# U1 small nuclear ribonucleoprotein C (PF08_0084) in Plasmodium falciparum

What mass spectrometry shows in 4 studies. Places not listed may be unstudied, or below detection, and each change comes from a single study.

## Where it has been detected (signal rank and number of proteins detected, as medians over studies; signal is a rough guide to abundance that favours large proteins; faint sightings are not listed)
- asexual blood stage (Plasmodium falciparum with Homo sapiens) | no. 1300 of 5900 (1 study)
- cultured cells | no. 1200 of 3800 (2 studies, 1100 to 1400)
- gametocytes | no. 1800 of 3300 (2 studies, 1100 to 2600)